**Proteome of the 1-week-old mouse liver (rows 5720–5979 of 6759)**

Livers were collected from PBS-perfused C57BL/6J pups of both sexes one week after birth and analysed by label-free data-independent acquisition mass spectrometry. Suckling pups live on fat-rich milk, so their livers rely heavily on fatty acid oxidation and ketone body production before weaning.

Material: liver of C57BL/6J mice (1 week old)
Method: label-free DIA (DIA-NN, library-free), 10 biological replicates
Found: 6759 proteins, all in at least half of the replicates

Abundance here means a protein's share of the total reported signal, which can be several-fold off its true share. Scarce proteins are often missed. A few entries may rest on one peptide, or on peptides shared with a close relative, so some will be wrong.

Hectd4 HECT domain E3 ubiquitin protein ligase 4: 4.6 ppm
Gab1 GRB2-associated-binding protein 1: 4.6 ppm
Aftph Aftiphilin: 4.6 ppm
Dok2 Docking protein 2: 4.6 ppm
Dnaaf5 Dynein axonemal assembly factor 5: 4.6 ppm
Brap BRCA1-associated protein: 4.6 ppm
Itfg1 T-cell immunomodulatory protein: 4.6 ppm
Trio Triple functional domain protein: 4.5 ppm
Borcs5 BLOC-1-related complex subunit 5: 4.5 ppm
Dapk2 Death-associated protein kinase 2: 4.5 ppm
Ankrd46 Ankyrin repeat domain-containing protein 46: 4.5 ppm
Mcc Mutated in colorectal cancers: 4.5 ppm
Tinagl1 Tubulointerstitial nephritis antigen-like: 4.5 ppm
Plpp6 Polyisoprenoid diphosphate/phosphate phosphohydrolase PLPP6: 4.5 ppm
Padi3 Protein-arginine deiminase type-3: 4.5 ppm
Plin5 Perilipin-5: 4.5 ppm
Mettl1 tRNA (guanine-N(7)-)-methyltransferase: 4.5 ppm
Ndufaf4 NADH dehydrogenase [ubiquinone] 1 alpha subcomplex assembly factor 4: 4.5 ppm
Ramac RNA guanine-N7 methyltransferase activating subunit: 4.5 ppm
Alg8 Dolichyl pyrophosphate Glc1Man9GlcNAc2 alpha-1,3-glucosyltransferase: 4.5 ppm
Sun1 SUN domain-containing protein 1: 4.5 ppm
Pde3b cGMP-inhibited 3',5'-cyclic phosphodiesterase 3B: 4.5 ppm
Ankhd1 Ankyrin repeat and KH domain-containing 1: 4.5 ppm
Eif4ebp2 Eukaryotic translation initiation factor 4E-binding protein 2: 4.5 ppm
Ccdc127 Coiled-coil domain-containing protein 127: 4.5 ppm
Med29 Mediator of RNA polymerase II transcription subunit 29: 4.4 ppm
Metap1d Methionine aminopeptidase 1D, mitochondrial: 4.4 ppm
Plcb1 1-phosphatidylinositol 4,5-bisphosphate phosphodiesterase beta-1: 4.4 ppm
Abitram Protein Abitram: 4.4 ppm
Usp48 Ubiquitin carboxyl-terminal hydrolase 48: 4.4 ppm
Cnot11 CCR4-NOT transcription complex subunit 11: 4.4 ppm
Uprt Uracil phosphoribosyltransferase homolog: 4.4 ppm
Asf1a Histone chaperone ASF1A: 4.4 ppm
Cfp Properdin: 4.4 ppm
Cd48 CD48 antigen: 4.4 ppm
Sh3bp2 SH3 domain-binding protein 2: 4.4 ppm
Cnnm3 Metal transporter CNNM3: 4.4 ppm
Scaf4 SR-related and CTD-associated factor 4: 4.4 ppm
Lmbrd2 G-protein coupled receptor-associated protein LMBRD2: 4.4 ppm
Cpb2 Carboxypeptidase B2: 4.4 ppm
Xylt2 Xylosyltransferase 2: 4.4 ppm
Tmem129 E3 ubiquitin-protein ligase TM129: 4.4 ppm
Pdp2 [Pyruvate dehydrogenase [acetyl-transferring]]-phosphatase 2, mitochondrial: 4.4 ppm
Clec3b Tetranectin: 4.4 ppm
Frmd8 FERM domain-containing protein 8: 4.3 ppm
Lpcat1 Lysophosphatidylcholine acyltransferase 1: 4.3 ppm
Dcaf5 DDB1- and CUL4-associated factor 5: 4.3 ppm
Npr3 Atrial natriuretic peptide receptor 3: 4.3 ppm
Stat5a Signal transducer and activator of transcription 5A: 4.3 ppm
Kif3b Kinesin-like protein KIF3B: 4.3 ppm
Plxna1 Plexin-A1: 4.3 ppm
Gata4 Transcription factor GATA-4: 4.3 ppm
Camk1d Calcium/calmodulin-dependent protein kinase type 1D: 4.3 ppm
Rbck1 RanBP-type and C3HC4-type zinc finger-containing protein 1: 4.3 ppm
Cdk7 Cyclin-dependent kinase 7: 4.3 ppm
Ephb4 Ephrin type-B receptor 4: 4.3 ppm
Rapgef1 Rap guanine nucleotide exchange factor (GEF) 1: 4.3 ppm
Lratd2 LRAT domain-containing 1: 4.3 ppm
Ighv1-42 Immunoglobulin heavy variable V1-42: 4.3 ppm
Irf2bp1 Interferon regulatory factor 2-binding protein 1: 4.3 ppm
Ripor1 Rho family-interacting cell polarization regulator 1: 4.3 ppm
Plxna2 Plexin-A2: 4.3 ppm
Dnph1 5-hydroxymethyl-dUMP N-hydrolase: 4.3 ppm
Prkab2 5'-AMP-activated protein kinase subunit beta-2: 4.3 ppm
Znf593 Zinc finger protein 593: 4.3 ppm
Cln8 Protein CLN8: 4.3 ppm
Dhx57 Putative ATP-dependent RNA helicase DHX57: 4.3 ppm
Rexo4 RNA exonuclease 4: 4.3 ppm
Gbp8 Guanylate-binding protein 8: 4.3 ppm
Dhx38 RNA helicase: 4.3 ppm
Uqcc4 Ubiquinol-cytochrome c reductase complex assembly factor 4: 4.3 ppm
Tdrp Testis development-related protein: 4.3 ppm
Stard3nl STARD3 N-terminal-like protein: 4.2 ppm
Gtf2h4 General transcription factor IIH subunit 4: 4.2 ppm
Cpeb4 Cytoplasmic polyadenylation element-binding protein 4: 4.2 ppm
Suz12 Polycomb protein Suz12: 4.2 ppm
Mier1 Mesoderm induction early response protein 1: 4.2 ppm
Abcd4 Lysosomal cobalamin transporter ABCD4: 4.2 ppm
Ift172 Intraflagellar transport protein 172 homolog: 4.2 ppm
Thap11 THAP domain-containing protein 11: 4.2 ppm
Wdr55 WD repeat-containing protein 55: 4.2 ppm
Vps39 Vam6/Vps39-like protein: 4.2 ppm
Bloc1s5 Biogenesis of lysosome-related organelles complex 1 subunit 5: 4.2 ppm
Tmem53 Transmembrane protein 53: 4.2 ppm
Nckipsd NCK-interacting protein with SH3 domain: 4.2 ppm
Mnat1 CDK-activating kinase assembly factor MAT1: 4.2 ppm
Cdc42bpg Serine/threonine-protein kinase MRCK gamma: 4.2 ppm
Tsc2 Tuberin: 4.2 ppm
Gm11639 Predicted gene 11639: 4.2 ppm
Chn1 N-chimaerin: 4.2 ppm
Nsun6 tRNA (cytosine(72)-C(5))-methyltransferase NSUN6: 4.2 ppm
Rrp1b Ribosomal RNA processing protein 1 homolog B: 4.2 ppm
Wdr6 tRNA (34-2'-O)-methyltransferase regulator WDR6: 4.2 ppm
Pld1 Phospholipase D1: 4.2 ppm
Notch2 Neurogenic locus notch homolog protein 2: 4.2 ppm
Ptn Pleiotrophin: 4.2 ppm
Rps19bp1 Active regulator of SIRT1: 4.2 ppm
Vamp4 Vesicle-associated membrane protein 4: 4.2 ppm
Glce D-glucuronyl C5-epimerase: 4.2 ppm
Acacb Acetyl-CoA carboxylase 2: 4.2 ppm
Clec6a C-type lectin domain family 6 member A: 4.2 ppm
Cbll1 E3 ubiquitin-protein ligase Hakai: 4.1 ppm
Aox1 Aldehyde oxidase 1: 4.1 ppm
Rap2a Ras-related protein Rap-2a: 4.1 ppm
Cep43 Centrosomal protein 43: 4.1 ppm
Ppp1r13b Apoptosis-stimulating of p53 protein 1: 4.1 ppm
Nsmce1 Non-structural maintenance of chromosomes element 1 homolog: 4.1 ppm
Galnt4 Polypeptide N-acetylgalactosaminyltransferase 4: 4.1 ppm
Ttc27 Tetratricopeptide repeat protein 27: 4.1 ppm
Pold4 DNA polymerase delta subunit 4: 4.1 ppm
Atp8b1 Phospholipid-transporting ATPase IC: 4.1 ppm
Timmdc1 Complex I assembly factor TIMMDC1, mitochondrial: 4.1 ppm
Cldn1 Claudin-1: 4.1 ppm
Polr1g DNA-directed RNA polymerase I subunit RPA34: 4.1 ppm
Znf830 Zinc finger protein 830: 4.1 ppm
Cd151 CD151 antigen: 4.1 ppm
Abhd4 (Lyso)-N-acylphosphatidylethanolamine lipase: 4.1 ppm
Lsm5 U6 snRNA-associated Sm-like protein LSm5: 4.1 ppm
Rbbp6 E3 ubiquitin-protein ligase RBBP6: 4.1 ppm
Ppm1h Protein phosphatase 1H: 4.1 ppm
Cdkn2c Cyclin-dependent kinase 4 inhibitor C: 4.1 ppm
Robo1 Roundabout homolog 1: 4.1 ppm
Ell RNA polymerase II elongation factor ELL: 4.1 ppm
Pi4k2b Phosphatidylinositol 4-kinase type 2-beta: 4.1 ppm
Fstl1 Follistatin-related protein 1: 4.1 ppm
Ints12 Integrator complex subunit 12: 4 ppm
Arhgef40 Rho guanine nucleotide exchange factor 40: 4 ppm
Inpp5a Inositol polyphosphate-5-phosphatase A: 4 ppm
Pdpk1 3-phosphoinositide-dependent protein kinase 1: 4 ppm
Isg20l2 Interferon-stimulated 20 kDa exonuclease-like 2: 4 ppm
Atg9a Autophagy-related protein 9A: 4 ppm
Slc16a2 Monocarboxylate transporter 8: 4 ppm
Dnajc17 DnaJ homolog subfamily C member 17: 4 ppm
Ncor2 Nuclear receptor corepressor 2: 4 ppm
Ppcdc Phosphopantothenoylcysteine decarboxylase: 4 ppm
Cd74 H-2 class II histocompatibility antigen gamma chain: 4 ppm
Q3TQI7 Splicing factor C9orf78 homolog: 4 ppm
Snip1 Smad nuclear-interacting protein 1: 4 ppm
Nsmce2 E3 SUMO-protein ligase NSE2: 4 ppm
Leng1 Leukocyte receptor cluster member 1 homolog: 4 ppm
Dapk1 Death-associated protein kinase 1: 4 ppm
Lipt1 Lipoyl amidotransferase LIPT1, mitochondrial: 4 ppm
Pde3a cGMP-inhibited 3',5'-cyclic phosphodiesterase 3A: 3.9 ppm
Fnbp4 Formin-binding protein 4: 3.9 ppm
Tdp2 Tyrosyl-DNA phosphodiesterase 2: 3.9 ppm
Adcy6 Adenylate cyclase type 6: 3.9 ppm
Fv4 Retrovirus-related Env polyprotein from Fv-4 locus: 3.9 ppm
Stap2 Signal-transducing adaptor protein 2: 3.9 ppm
Ralgapa2 Ral GTPase-activating protein subunit alpha-2: 3.9 ppm
Foxa1/Foxa3 Hepatocyte nuclear factor 3-alpha: 3.9 ppm
Sap130 Histone deacetylase complex subunit SAP130: 3.9 ppm
Phka2 Phosphorylase b kinase regulatory subunit alpha, liver isoform: 3.9 ppm
Ccnd3 G1/S-specific cyclin-D3: 3.9 ppm
Tmem161a Transmembrane protein 161A: 3.9 ppm
Srpk2 SRSF protein kinase 2: 3.9 ppm
Col6a6 Collagen alpha-6(VI) chain: 3.9 ppm
Slc12a4 Solute carrier family 12 member 4: 3.9 ppm
Mtif3 Translation initiation factor IF-3, mitochondrial: 3.9 ppm
Pde4dip Myomegalin: 3.9 ppm
Habp4 Intracellular hyaluronan-binding protein 4: 3.9 ppm
Arap3 Arf-GAP with Rho-GAP domain, ANK repeat and PH domain-containing protein 3: 3.9 ppm
Tnfaip1 BTB/POZ domain-containing adapter for CUL3-mediated RhoA degradation protein 2: 3.9 ppm
Wdr4 tRNA (guanine-N(7)-)-methyltransferase non-catalytic subunit WDR4: 3.9 ppm
Kat7 Histone acetyltransferase KAT7: 3.9 ppm
Tent5a Terminal nucleotidyltransferase 5A: 3.9 ppm
Smoc1 SPARC-related modular calcium-binding protein 1: 3.9 ppm
Btk Tyrosine-protein kinase BTK: 3.9 ppm
Golm2 Protein GOLM2: 3.9 ppm
Ehmt1 Histone-lysine N-methyltransferase EHMT1: 3.9 ppm
Bcap29 B-cell receptor-associated protein 29: 3.9 ppm
Nme7 Nucleoside diphosphate kinase homolog 7: 3.9 ppm
Tmem168 Transmembrane protein 168: 3.9 ppm
Rtf2 Replication termination factor 2: 3.9 ppm
Gba2 Non-lysosomal glucosylceramidase: 3.9 ppm
Med30 Mediator of RNA polymerase II transcription subunit 30: 3.9 ppm
Phf3 PHD finger protein 3: 3.9 ppm
Abi2 Abl interactor 2: 3.8 ppm
Nsmce4a Non-structural maintenance of chromosomes element 4: 3.8 ppm
Gpihbp1 Glycosylphosphatidylinositol-anchored high density lipoprotein-binding protein 1: 3.8 ppm
Wwox WW domain-containing oxidoreductase: 3.8 ppm
Naaladl2 N-acetylated alpha-linked acidic dipeptidase-like 2: 3.8 ppm
Nbeal2 Neurobeachin-like protein 2: 3.8 ppm
Slc39a4 Zinc transporter ZIP4: 3.8 ppm
Tacc2 Transforming acidic coiled-coil-containing protein 2: 3.8 ppm
Edem2 ER degradation-enhancing alpha-mannosidase-like protein 2: 3.8 ppm
Zfyve19 Abscission/NoCut checkpoint regulator: 3.8 ppm
Taf6 Transcription initiation factor TFIID subunit 6: 3.8 ppm
Pex12 Peroxisome assembly protein 12: 3.8 ppm
Far1 Fatty acyl-CoA reductase 1: 3.8 ppm
Ppil4 Peptidyl-prolyl cis-trans isomerase-like 4: 3.8 ppm
Usp33 Ubiquitin carboxyl-terminal hydrolase 33: 3.8 ppm
Igkv8-30 Immunoglobulin kappa chain variable 8-30: 3.8 ppm
Ddx20 Probable ATP-dependent RNA helicase DDX20: 3.8 ppm
Dusp12 Dual specificity protein phosphatase 12: 3.8 ppm
Dnah5 Dynein axonemal heavy chain 5: 3.8 ppm
Zdhhc17 Palmitoyltransferase ZDHHC17: 3.8 ppm
S100a1 Protein S100-A1: 3.8 ppm
Igf1r Insulin-like growth factor 1 receptor: 3.8 ppm
Uri1 Unconventional prefoldin RPB5 interactor: 3.8 ppm
Parp10 Protein mono-ADP-ribosyltransferase PARP10: 3.8 ppm
H2-Aa H-2 class II histocompatibility antigen, A-K alpha chain: 3.7 ppm
Atp9b Probable phospholipid-transporting ATPase IIB: 3.7 ppm
Wdr41 WD repeat-containing protein 41: 3.7 ppm
rp9 Retinitis pigmentosa 9 protein homolog: 3.7 ppm
Nfkbib NF-kappa-B inhibitor beta: 3.7 ppm
Gga2 ADP-ribosylation factor-binding protein GGA2: 3.7 ppm
Ubac1 Ubiquitin-associated domain-containing protein 1: 3.7 ppm
Prkdc DNA-dependent protein kinase catalytic subunit: 3.7 ppm
Mtmr1 Phosphatidylinositol-3-phosphate phosphatase MTMR1: 3.7 ppm
Ric8a Chaperone Ric-8A: 3.7 ppm
Adat2 tRNA-specific adenosine deaminase 2: 3.7 ppm
Caap1 Caspase activity and apoptosis inhibitor 1: 3.7 ppm
Tcf25 Ribosome quality control complex subunit TCF25: 3.7 ppm
Zfp120 Zinc finger protein 120: 3.7 ppm
Ythdf2 YTH domain-containing family protein 2: 3.7 ppm
Rhbdd2 Rhomboid domain-containing protein 2: 3.7 ppm
Peak1 Inactive tyrosine-protein kinase PEAK1: 3.7 ppm
Fam76b Protein FAM76B: 3.7 ppm
Cln5 Bis(monoacylglycero)phosphate synthase CLN5: 3.7 ppm
Ppm1l Protein phosphatase 1L: 3.7 ppm
Erg Transcriptional regulator ERG: 3.7 ppm
Sirt4 NAD-dependent protein lipoamidase sirtuin-4, mitochondrial: 3.7 ppm
Dck Deoxycytidine kinase: 3.7 ppm
Il12b Interleukin-12 subunit beta: 3.7 ppm
Gpkow G-patch domain and KOW motifs-containing protein: 3.7 ppm
Hells Lymphocyte-specific helicase: 3.7 ppm
Adam23 Disintegrin and metalloproteinase domain-containing protein 23: 3.6 ppm
Pard6b Partitioning defective 6 homolog beta: 3.6 ppm
Prom1 Prominin-1: 3.6 ppm
Fhip1b FHF complex subunit HOOK-interacting protein 1B: 3.6 ppm
Eri1 3'-5' exoribonuclease 1: 3.6 ppm
Tdp1 Tyrosyl-DNA phosphodiesterase 1: 3.6 ppm
Pla1a Phospholipase A1 member A: 3.6 ppm
Ino80c INO80 complex subunit C: 3.6 ppm
Ugt1a7 UDP-glucuronosyltransferase 1A7: 3.6 ppm
Cdk2 Cyclin-dependent kinase 2: 3.6 ppm
Egln1 Egl nine homolog 1: 3.6 ppm
Alg6 Dolichyl pyrophosphate Man9GlcNAc2 alpha-1,3-glucosyltransferase: 3.6 ppm
Braf Serine/threonine-protein kinase B-raf: 3.6 ppm
Sugp1 SURP and G-patch domain-containing protein 1: 3.6 ppm
Magix PDZ domain-containing protein MAGIX: 3.6 ppm
Tsc1 Hamartin: 3.6 ppm
Crtc2 CREB-regulated transcription coactivator 2: 3.6 ppm
Rps6kc1 Ribosomal protein S6 kinase delta-1: 3.6 ppm
Taf4 TATA-box-binding protein-associated factor 4: 3.6 ppm
Trim24 Transcription intermediary factor 1-alpha: 3.6 ppm
AI182371 Expressed sequence AI182371: 3.6 ppm
F8a1 40-kDa huntingtin-associated protein: 3.6 ppm
Lrch3 DISP complex protein LRCH3: 3.6 ppm
Dhps Deoxyhypusine synthase: 3.6 ppm
Atraid All-trans retinoic acid-induced differentiation factor: 3.6 ppm
Riox1 Ribosomal oxygenase 1: 3.6 ppm
Dock6 Dedicator of cytokinesis protein 6: 3.6 ppm
Pde4c 3',5'-cyclic-AMP phosphodiesterase 4C: 3.6 ppm
Ston1 Stonin-1: 3.6 ppm
Dipk1b Divergent protein kinase domain 1B: 3.6 ppm
Tbc1d10a TBC1 domain family member 10A: 3.6 ppm
Tia1 Cytotoxic granule associated RNA binding protein TIA1: 3.6 ppm
Nfkbia NF-kappa-B inhibitor alpha: 3.6 ppm
Susd1 Sushi domain-containing 1: 3.6 ppm